Uncharacterized protein (ZMO1026) in Zymomonas mobilis

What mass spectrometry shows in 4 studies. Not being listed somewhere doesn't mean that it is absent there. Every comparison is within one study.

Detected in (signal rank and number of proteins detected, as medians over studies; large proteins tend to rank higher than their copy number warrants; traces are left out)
  cultured cells; #1000 of 1600 (2 studies, 1000 to 1100)

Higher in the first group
  50% hydrolysate vs minimal medium, in Zymomonas mobilis ZM4 cultures grown anaerobically: 2.3× (n=3)
  100% hydrolysate vs minimal medium, in Zymomonas mobilis ZM4 cultures grown anaerobically: 2.7× (n=3)

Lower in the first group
  oxygen exposure for 15 min vs anaerobic time zero, in Zymomonas mobilis ZM4 cultures in minimal glucose medium: 1.6× (n=3)
  oxygen exposure for 30 min vs anaerobic time zero, in Zymomonas mobilis ZM4 cultures in minimal glucose medium: 1.5× (n=3)
  oxygen exposure for 60 min vs anaerobic time zero, in Zymomonas mobilis ZM4 cultures in minimal glucose medium: 1.8× (n=3)
  oxygen exposure for 120 min vs anaerobic time zero, in Zymomonas mobilis ZM4 cultures in minimal glucose medium: 2.2× (n=3)
  aerobic vs anaerobic growth, rich medium, growth phase, in Zymomonas mobilis ZM4 cells grown in rich medium with glucose: 4.9× (n=3)
  aerobic vs anaerobic growth, rich medium, stationary phase, in Zymomonas mobilis ZM4 cells grown in rich medium with glucose: 12× (n=3)
  minimal vs rich medium, anaerobic, growth phase, in Zymomonas mobilis ZM4 cells grown in minimal medium with glucose vs Zymomonas mobilis ZM4 cells grown in rich medium with glucose: 1.6× (n=3)
  ammonium-limited shift to N2 fixation (1 h) vs ammonium-replete control at 1 h, in anaerobic minimal-medium cultures of Zymomonas mobilis ZM4 grown on glucose: 2.2× (n=2)
  ammonium-limited shift to N2 fixation (2 h) vs ammonium-replete control at 2 h, in anaerobic minimal-medium cultures of Zymomonas mobilis ZM4 grown on glucose: 4.7× (n=2)
  6 h vs first sample during ammonium-limited shift to N2 fixation, in anaerobic minimal-medium cultures of Zymomonas mobilis ZM4 grown on glucose: 3.2× (n=3)
  0.3 M ethanol vs untreated minimal medium, in Zymomonas mobilis ZM4 cultures grown anaerobically: 1.6× (n=3)
  0.1 M isobutanol vs untreated minimal medium, in Zymomonas mobilis ZM4 cultures grown anaerobically: 1.7× (n=4)
  0.15 M isobutanol vs untreated minimal medium, in Zymomonas mobilis ZM4 cultures grown anaerobically: 3× (n=4)